PREB Prolactin regulatory element-binding protein, Bos taurus

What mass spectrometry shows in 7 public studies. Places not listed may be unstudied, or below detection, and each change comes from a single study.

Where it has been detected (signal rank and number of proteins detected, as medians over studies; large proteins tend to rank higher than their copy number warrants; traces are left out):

  anterior pituitary: #1500 of 3800 (1 study)
  peripheral blood lymphocytes: #1100 of 1900 (1 study)
  arcuate nucleus: #1900 of 4300 (1 study)
  kidney: #2400 of 5200 (1 study)
  myoblasts: #2400 of 4800 (1 study)
  testis: #2900 of 4400 (1 study)

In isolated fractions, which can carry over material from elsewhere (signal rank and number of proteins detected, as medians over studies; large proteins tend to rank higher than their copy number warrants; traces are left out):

  rod outer segments, membranes: #700 of 2900 (1 study)